**FCRL3 – Fc receptor-like protein 3 in Homo sapiens [Q96P31]**

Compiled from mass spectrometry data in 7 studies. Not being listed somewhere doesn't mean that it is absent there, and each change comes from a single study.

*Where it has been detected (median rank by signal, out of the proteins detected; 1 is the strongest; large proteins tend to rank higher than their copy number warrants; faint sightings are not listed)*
- chronic lymphocytic leukemia cells | #330 of 3000 (1 study)
- OCI-Ly1 cells | #4700 of 7900 (1 study)

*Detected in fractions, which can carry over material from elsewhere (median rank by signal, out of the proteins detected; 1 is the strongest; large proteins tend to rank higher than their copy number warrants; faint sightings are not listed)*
- P493-6 cells, membranes | #610 of 2700 (1 study)

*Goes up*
- 96 h after BCR stimulation vs before stimulation — primary chronic lymphocytic leukemia B cells from peripheral blood of patients, cultured ex vivo — 8.3-fold (n=6)
- day 7 vs day 0 of differentiation — human imBMEP-A immortalized bone marrow erythroid progenitor cells — 1.9-fold (n=8)

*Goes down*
- EBV infection (4 days) vs uninfected — primary B cells isolated from human peripheral blood and cultured — 1.9-fold (n=3)
- EBV infection (7 days) vs uninfected — primary B cells isolated from human peripheral blood and cultured — 2.1-fold (n=3)
- EBV infection (14 days) vs uninfected — primary B cells isolated from human peripheral blood and cultured — 3.9-fold (n=3)
- EBV infection (28 days) vs uninfected — primary B cells isolated from human peripheral blood and cultured — 10-fold (n=3)

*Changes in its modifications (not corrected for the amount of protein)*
- S732 phosphorylation (Q96P31): 30 min anti-IgM stimulation vs unstimulated, both with DMSO solvent — human BL-2 Burkitt lymphoma cells — 1.9-fold higher (n=2)
- Y692 tyrosine phosphorylation (Q96P31): 3-IB-PP1 (15 min) vs DMSO — human TMD8 B-cell lymphoma cells expressing analog-sensitive CSK-T266G — 2-fold higher (n=2)
- Y722 tyrosine phosphorylation (Q96P31): 3-IB-PP1 (15 min) vs DMSO — human TMD8 B-cell lymphoma cells expressing analog-sensitive CSK-T266G — 1.7-fold higher (n=2)